**Gimap9, GIMAP9, Rattus norvegicus [Q3ZAV4]**

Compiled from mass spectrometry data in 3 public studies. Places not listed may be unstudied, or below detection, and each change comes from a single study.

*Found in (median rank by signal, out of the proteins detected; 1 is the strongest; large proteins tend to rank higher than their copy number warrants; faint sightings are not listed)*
• thymus	rank 1800 of 3800 (1 study)
• left ventricle	rank 3200 of 5400 (1 study)
• right ventricle	rank 3400 of 5300 (1 study)
• right atrium	rank 3600 of 5700 (1 study)
• heart	rank 4200 of 6700 (1 study)

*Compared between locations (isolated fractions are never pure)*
• left atrium vs left ventricle, in heart tissue of rats: 2-fold lower (n=3)